ispB Octaprenyl diphosphate synthase in Escherichia coli

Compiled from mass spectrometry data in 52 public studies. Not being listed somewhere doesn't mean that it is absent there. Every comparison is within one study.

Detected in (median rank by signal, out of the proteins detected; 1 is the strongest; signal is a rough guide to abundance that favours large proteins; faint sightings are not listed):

- cultured cells (Escherichia coli with Escherichia virus T7); no. 740 of 2700 (1 study)
- cultured cells; no. 850 of 1700 (45 studies, middle half 660 to 1000)
- cultured cells (Escherichia coli with Eggerthella lenta); no. 760 of 1300 (1 study)
- cultured cells (Escherichia coli with Escherichia phage hildybeyeler); no. 1100 of 2400 (1 study)
- biofilm; no. 1400 of 2200 (2 studies, 1200 to 1700)

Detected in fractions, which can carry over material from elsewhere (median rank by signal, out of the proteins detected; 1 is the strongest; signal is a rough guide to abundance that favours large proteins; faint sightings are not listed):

- cultured cells, soluble fraction; no. 600 of 2100 (1 study)

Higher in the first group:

- Escherichia coli K-12 cells growing in LB; 90 min outgrowth vs stationary phase (0 min): 3.9× (n=2)
- human SNU-C5 colorectal cancer cells; EPEC-1 infection (2 h) vs uninfected: 23× (n=2)
- human SNU-C5 colorectal cancer cells; EPEC-2 infection (2 h) vs uninfected: 18× (n=2)
- human SNU-C5 colorectal cancer cells; EPEC-1 TirAA infection (2 h) vs uninfected: 25× (n=2)